== LOC299282 – Serine protease inhibitor A3N in Rattus norvegicus ==

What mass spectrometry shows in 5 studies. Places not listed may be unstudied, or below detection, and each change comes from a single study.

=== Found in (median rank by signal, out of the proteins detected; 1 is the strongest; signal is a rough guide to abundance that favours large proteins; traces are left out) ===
  liver microtissues: #72 of 880 (1 study)
  colon: #370 of 1800 (1 study)
  neurointermediate lobe of pituitary: #1000 of 7000 (1 study)
  brain: #2200 of 3300 (1 study)

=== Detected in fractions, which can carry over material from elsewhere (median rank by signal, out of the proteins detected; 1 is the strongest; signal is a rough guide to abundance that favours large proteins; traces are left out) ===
  right ventricle, mitochondria: #440 of 2500 (1 study)

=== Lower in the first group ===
  750 µM phenobarbital (72 h) vs untreated — rat 3D liver microtissues (spheroids of hepatocytes) — 1.5x (n=4)